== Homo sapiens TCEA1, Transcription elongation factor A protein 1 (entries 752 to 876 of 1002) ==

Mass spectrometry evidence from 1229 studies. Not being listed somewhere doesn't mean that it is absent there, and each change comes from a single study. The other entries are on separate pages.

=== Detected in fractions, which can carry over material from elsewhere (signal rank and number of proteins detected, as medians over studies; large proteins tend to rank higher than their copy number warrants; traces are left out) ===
colorectal cancer cell lines, culture medium: rank 970 of 4100 (1 study)
MDA-MB-231 cells, nucleus: rank 1100 of 4600 (1 study)
MDA-MB-231 cells, cytosol: rank 1000 of 4200 (1 study)
HCT116 cells, nucleus: rank 960 of 3500 (1 study)
SW480 cells, culture medium: rank 1200 of 5100 (1 study)
pancreatic cancer cell lines, culture medium: rank 1100 of 4100 (1 study)
HEK293F cells, nucleus: rank 1200 of 5100 (1 study)
HEK293F cells, cytoplasm: rank 1300 of 5700 (1 study)
cancer-associated fibroblasts, culture medium: rank 1200 of 4100 (1 study)
BEAS-2B cells, cytoplasm: rank 1100 of 3800 (1 study)
Huh7 cells, nucleus: rank 1200 of 4200 (1 study)
Huh7 cells, cytoplasm: rank 1500 of 5700 (1 study)
HBEC34-KT cells, culture medium: rank 1400 of 5000 (1 study)
fibroblasts, cytosol: rank 1700 of 6100 (1 study)
fibroblasts, cytosol (Homo sapiens with Murine respirovirus): rank 1700 of 5900 (1 study)
IMR-90 cells, soluble fraction: rank 2000 of 7100 (1 study)

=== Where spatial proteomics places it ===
nucleus: NCI-H1568 cells, NCI-H1975 cells, NCI-H2009 cells, Flp-In 293 cells, U2OS cells, THP-1 cells

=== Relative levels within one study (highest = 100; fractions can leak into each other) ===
haematopoietic and lymphoid cancer cell lines 100, large intestine cancer cell lines 45, bone cancer cell lines 43, stomach cancer cell lines 43, down to biliary tract cancer cell lines 22
CAL-51 cells 100, HCC1143 cells 65, T47D cells 65, MDA-MB-157 cells 64, down to SUM149PT cells 48
induced pluripotent stem cells 100, neural progenitor cells 87, cortical neurons 26
embryoid bodies 100, induced pluripotent stem cells 74, foreskin fibroblasts 49
embryonic stem cells 100, embryoid bodies 99, foreskin fibroblasts 56
KG-1 cells 100, RS4;11 cells 76, KG-1a cells 68, MOLM-13 cells 63, down to Mono-Mac-6 cells 17
SU.86.86 cells 100, TT cells 80, COR-L24 cells 59, KYSE-270 cells 40
2102Ep cells 100, embryonic stem cells 92, foreskin fibroblasts 4
NUGC cells 100, HFE cells 57, MKN cells 47
induced pluripotent stem cells 100, HUVEC 50, iPSC-derived endothelial cells 41
PH5CH hepatocytes 100, HLE cells 94, HepG2 cells 93, HuH-6 cells 75, down to PLC/PRF/5 cells 43
K562 cells 100, LPS141 cells 82, NCI-H2030 cells 70, A431 cells 51, down to BLM cells 27
PH5CM-LTb1 cells 100, PH5CH-LTm cells 95, PH5CH cells 73, HLE cells 69, down to PLC/PRF/5 cells 31
NCI-H23 cells culture medium 100, NCI-H1975 cells culture medium 57, NCI-H1437 cells culture medium 38
GIN28 cells 100, GIN8 cells 77, GIN31 cells 55, astrocytes 27
PANC-1 cells 100, PANC-1 and stellate cell co-culture 87, pancreatic stellate cells 35
PANC-1 cells 100, PANC-1 and stellate cell co-culture 78, pancreatic stellate cells 14
IGROV1 cells 100, JHOC-5 cells 79, SK-OV-3 cells 68, ES-2 cells 66, down to OVSAHO cells 28
BT-549 cells 100, MDA-MB-231 cells 54, MCF10A cells 46
fractions of HEK293T cells: microsomes 100, whole 92, REEP5-positive ER membrane vesicles 35
fractions of MDA-MB-231 cells: large extracellular vesicles 100, small extracellular vesicles 24, motile vesicles 19, blebbisomes 16

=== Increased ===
22Rv1 prostate cancer cells vs benign RWPE-1 cells, both in MEM, in human 22Rv1 prostate cancer cells vs human RWPE-1 benign prostate epithelial cells: 1.8-fold (n=3)
vemurafenib (24 h) vs untreated, in human A375 melanoma cells: 1.5-fold (n=3)
HIV-1 and SARS-CoV-2 co-infection vs mock, in primary human brain astrocytes cultured from healthy cortical tissue: 1.5-fold (n=3)
triple-negative breast tumor vs matched adjacent non-tumor tissue, in surgically resected breast tissue from patients with triple-negative breast cancer: 2.4-fold (n=9)
BT-549 triple-negative breast cancer cells vs non-tumorigenic MCF-10A cells, in human BT-549 breast cancer cells vs human MCF-10A breast epithelial cells: 2.1-fold (n=9)
SARS-CoV-2 infection (24 h) vs mock, in human Calu-3 cells: 1.7-fold (n=3)
embryoid bodies vs iPSCs, in embryoid bodies differentiated from human hi12 iPSCs vs human hi12 induced pluripotent stem cells: 1.3-fold (n=3)
active eosinophilic esophagitis vs controls without active disease, in esophageal biopsies from people: 1.6-fold (n=15)
MRPS27 knockout vs wild type, in human HEK293 cells: 1.5-fold (n=4)
day 11 vs day 7 of culture, in human hematopoietic stem cells cultured ex vivo: 1.5-fold (n=4)
PNPLA3-I148M vs wild-type PNPLA3, in human Hep3B hepatoma cells with endogenous PNPLA3 (HiBiT-tagged): 1.4-fold (n=8)
PNPLA3-I148M vs wild-type PNPLA3, both treated with oleic acid for 16 h, in human Hep3B hepatoma cells with endogenous PNPLA3 (HiBiT-tagged): 1.6-fold (n=8)
HNF4A DNA-binding domain deletion vs wild type, at day 9, in hepatic progenitor cells (day 9 of differentiation) derived from human embryonic stem cells: 1.8-fold (n=4)
HNF4A DNA-binding domain deletion vs wild type, at day 16, in immature hepatocytes (day 16 of differentiation) derived from human embryonic stem cells: 1.9-fold (n=4)
PSTK knockout vs wild type, both treated with BSO, in human HT-1080 cells: 1.9-fold (n=5)
iPSC 201B7 vs parental dermal fibroblasts, in human induced pluripotent stem cells 201B7 vs human dermal fibroblasts HDF1388 in culture: 5.9-fold (n=3)
JC polyomavirus infection (day 21) vs mock infection, in small extracellular vesicles from the supernatant of human iPSC-derived astrocytes: 2.4-fold (n=4)
JC polyomavirus infection (day 28) vs mock infection, in small extracellular vesicles from the supernatant of human iPSC-derived astrocytes: 2.4-fold (n=4)
hepatocellular carcinoma tumor vs adjacent non-tumor tissue, in liver tissue from patients with hepatocellular carcinoma: 2-fold (n=124)
large cell neuroendocrine carcinoma vs adenocarcinoma, in early-stage non-small cell lung cancer tumours: 1.3-fold (n=10)
TR-57 (150 nM, 48 h) vs DMSO vehicle, in human MDA-MB-231 triple-negative breast cancer cells: 1.9-fold (n=11)
radioresistant vs parental (radiosensitive), in human MDA-MB-231 triple-negative breast cancer cells: 1.6-fold (n=3)
100 nM crenolanib vs DMSO control, in extracellular vesicles secreted by human MOLM-14 acute myeloid leukemia cells: 1.4-fold (n=3)
10 nM crenolanib plus 50 nM HPI-1 vs DMSO control, in extracellular vesicles secreted by human MOLM-14 acute myeloid leukemia cells: 1.6-fold (n=3)
IFN-γ (48 h) vs no IFN-γ, both with negative control siRNA, in human NCI-H1944 lung adenocarcinoma cells: 1.3-fold (n=3)
IFN-γ (48 h) vs no IFN-γ, both with PTP4A1 siRNA, in human NCI-H1944 lung adenocarcinoma cells: 1.4-fold (n=3)
5 uM brequinar (7 days) vs DMSO, in human PaTu-8902 pancreatic cancer cells: 2.3-fold (n=3)
β-boswellic acid (50 µM, 48 h) vs untreated, in human PC-3 prostate cancer cells: 1.7-fold (n=3)
10 µM TBBPA vs DMSO (4 days), in in vitro differentiated human SGBS adipocytes: 1.8-fold (n=4)
10 µM TBBPA vs DMSO (8 days), in in vitro differentiated human SGBS adipocytes: 2.2-fold (n=4)
10 µM TCBPA vs DMSO (8 days), in in vitro differentiated human SGBS adipocytes: 2.1-fold (n=4)
synovial sarcoma vs undifferentiated pleomorphic sarcoma, in formalin-fixed paraffin-embedded soft tissue sarcoma tumours from patients: 1.6-fold (n=8)
SW620 vs SW480 cells, in human SW620 colorectal adenocarcinoma cells vs human SW480 colorectal adenocarcinoma cells: 1.4-fold (n=3)
early-onset Alzheimer's disease vs age-matched cognitively unimpaired younger controls, in post-mortem middle temporal lobe grey matter from human donors: 1.8-fold (n=11)
stage T1 grade 2-3 vs stage Ta grade 1 tumours, in urothelial bladder cancer tissue from patients: 13-fold (n=6)
stage T2-T3 grade 3 vs stage Ta grade 1 tumours, in urothelial bladder cancer tissue from patients: 12-fold (n=6)

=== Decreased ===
6 Gy irradiation (48 h) vs untreated, in PBRM1 knockout cells, in human 1BR3-hTERT immortalized fibroblasts: 1.7-fold (n=2)
actinomycin D + nutlin-3a vs untreated, in human A549 lung carcinoma cells (lysate): 2.2-fold (n=3)
bleomycin (60 ug/mL, 72 h) vs DMSO control, in human A549 lung adenocarcinoma cells: 1.6-fold (n=5)
TGS1 knockdown vs control shRNA, in human acute myeloid leukaemia cells: 1.5-fold (n=3)
EBV infection (2 days) vs uninfected, in primary B cells isolated from human peripheral blood and cultured: 1.4-fold (n=3)
EBV infection (4 days) vs uninfected, in primary B cells isolated from human peripheral blood and cultured: 1.7-fold (n=3)
EBV infection (7 days) vs uninfected, in primary B cells isolated from human peripheral blood and cultured: 1.6-fold (n=3)
EBV infection (14 days) vs uninfected, in primary B cells isolated from human peripheral blood and cultured: 1.6-fold (n=3)
EBV infection (28 days) vs uninfected, in primary B cells isolated from human peripheral blood and cultured: 1.7-fold (n=3)
adipogenic differentiation (14 days) vs undifferentiated, in human bone marrow-derived mesenchymal stromal cells expanded in culture: 3.3-fold (n=5)
ERRα shRNA knockdown vs control shRNA, in human Caki-1 clear cell renal carcinoma cells: 3.5-fold (n=3)
day 25 vs day 0 of differentiation, in human cerebral organoids derived from stem cells: 1.5-fold (n=4)
day 43 vs day 0 of differentiation, in human cerebral organoids derived from stem cells: 1.4-fold (n=4)
day 70 vs day 0 of differentiation, in human cerebral organoids derived from stem cells: 1.5-fold (n=4)
day 120 vs day 0 of differentiation, in human cerebral organoids derived from stem cells: 1.4-fold (n=4)
differentiated cells vs stem cells, in differentiated epithelial cells of human colon organoids grown in vitro vs stem cells of human colon organoids grown in vitro: 1.6-fold (n=3)
IKKα knockout vs wild type, in human colorectal cancer patient-derived organoid cells: 1.6-fold (n=3)
neurons vs neural progenitor cells, in cortical neurons differentiated from human induced pluripotent stem cells vs neural progenitor cells differentiated from human induced pluripotent stem cells: 3.3-fold (n=6)
cortical organoids (IDMA medium) vs undifferentiated iPSCs, in 10-week cortical organoids differentiated from human induced pluripotent stem cells vs human induced pluripotent stem cells (UCLiOO017-A-1 line): 1.7-fold (n=3)
STM METTL3 inhibitor vs DMSO, in cultured human cells: 1.6-fold (n=4)
120 days of differentiation vs undifferentiated stem cells, in human neocortex-derived neuroepithelial stem cell cultures: 1.5-fold (n=2)
rosiglitazone vs solvent control, in adipocytes differentiated in culture from stromal vascular fraction cells of human subcutaneous adipose tissue: 2.7-fold (n=7)
gefitinib-resistant HCC827/GR vs parental HCC827, in human HCC827 lung adenocarcinoma cells: 1.5-fold (n=3)
TGFB1 (10 ng/mL, 48 h) vs untreated, in human HCCLM3 hepatocellular carcinoma cells: 2.9-fold (n=3)
CSC-enriched spheroids in serum-free 3D culture vs adherent parental cells in serum-containing medium, in human HCT116 colorectal cancer cells: 1.9-fold (n=3)
MG132 vs DMSO in cysteine-free medium, in human HEK293T cells: 1.7-fold (n=4)
day 12 of hepatogenic differentiation vs day 0 undifferentiated, in human induced pluripotent stem cells undergoing hepatogenic differentiation: 3-fold (n=4)
day 12 of HC3X differentiation vs day 0 undifferentiated, in human induced pluripotent stem cells undergoing hepatogenic differentiation: 3.5-fold (n=4)
day 20 of HC3X differentiation vs day 0 undifferentiated, in human induced pluripotent stem cells undergoing hepatogenic differentiation: 4.3-fold (n=4)
CD44 siRNA knockdown vs control, in human Hs578T breast cancer cells: 1.4-fold (n=3)
ionizing radiation-induced senescence vs proliferating cells, in human hTERT RPE-1 retinal pigment epithelial cells: 4-fold (n=4)
replicative senescent vs proliferative, in NP-40-insoluble fraction of human IMR90 lung fibroblasts: 1.5-fold (n=4)
replicative senescent vs proliferative, both ATP-supplemented, in NP-40-insoluble fraction of human IMR90 lung fibroblasts: 1.6-fold (n=4)
replicative senescent vs proliferative, both ATP-supplemented, in NP-40-soluble fraction of human IMR90 lung fibroblasts: 1.6-fold (n=4)
Inflachromene (5 days) vs untreated, in proliferative early-passage human IMR90 lung fibroblasts: 1.9-fold (n=3)
induced hepatocytes vs iPSCs, both control, in induced hepatocytes differentiated from human iPSCs in culture vs human induced pluripotent stem cells: 1.5-fold (n=5)
Ngn2-induced neurons (18 days) vs hiPSCs, in human hiPSC-derived Ngn2-induced neurons vs human hiPSCs: 5.1-fold (n=2)
day 10 vs day 0 of neuronal differentiation, in H9 human embryonic stem cells differentiating into induced neurons by NGN2 induction: 1.5-fold (n=2)
day 12 vs day 0 of neuronal differentiation, in H9 human embryonic stem cells differentiating into induced neurons by NGN2 induction: 1.4-fold (n=2)
ATG12 knockout vs wild type, in day-12 induced neurons derived from human H9 embryonic stem cells: 1.5-fold (n=3)
9 days of differentiation vs undifferentiated iPSCs, in human iPSC-derived NGN2-induced glial-free excitatory neurons (igNeurons) differentiated from iPSCs: 3-fold (n=3)
day 15 vs day 9 of differentiation, in human iPSC-derived NGN2-induced glial-free excitatory neurons (igNeurons) differentiated from iPSCs: 1.7-fold (n=3)
day 40 neurons vs undifferentiated iPSCs, in human iPSC-derived NGN2-induced glial-free excitatory neurons (igNeurons) differentiated from iPSCs: 17-fold (n=3)
day 7 of neuronal induction vs undifferentiated iPSCs, in human iPSC-derived cells carrying doxycycline-inducible NGN2, cultured feeder-free: 2.5-fold (n=3)
day 14 of neuronal induction vs undifferentiated iPSCs, in human iPSC-derived cells carrying doxycycline-inducible NGN2, cultured feeder-free: 2.6-fold (n=3)
pro-fibrotic conditions (no bFGF, higher seeding density) vs control (bFGF), in decellularized extracellular matrix deposited by iPSC-derived cardiac fibroblasts: 2.7-fold (n=3)
day 60 vs day 5 of maturation, wild type, in human iPSC-derived cardiomyocytes: 8.3-fold (n=3)
day 60 vs day 5 of maturation, cTnC D65A mutant, in human iPSC-derived cardiomyocytes: 12-fold (n=3)
iPSC-derived endothelial cells (day 21) vs undifferentiated iPSCs, in human iPSC-derived endothelial cells vs human induced pluripotent stem cells: 2.4-fold (n=3)
day 17 of differentiation vs day 0, in human induced pluripotent stem cells differentiated into keratinocytes in culture: 2.8-fold (n=5)
day 7 of neuronal differentiation vs undifferentiated iPSCs, in human KOLF2.1J iPSCs differentiated into neurons in culture: 1.6-fold (n=5)